# Chlamydomonas reinhardtii CHLRE_04g231026v5 – Chromo domain-containing protein

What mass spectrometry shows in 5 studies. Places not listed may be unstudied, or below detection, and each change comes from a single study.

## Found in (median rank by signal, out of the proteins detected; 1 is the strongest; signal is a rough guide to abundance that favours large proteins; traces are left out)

cultured cells [no. 1500 of 5300 (5 studies, 730 to 3000)]

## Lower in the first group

very low CO2 (24 h) vs high CO2, in wild type — Chlamydomonas reinhardtii CC-4349 cells grown photoautotrophically — 2.3x (n=6)
very low CO2 (24 h) vs high CO2, in CP12 deletion mutant — Chlamydomonas reinhardtii CC-4349 cells grown photoautotrophically — 1.8x (n=6)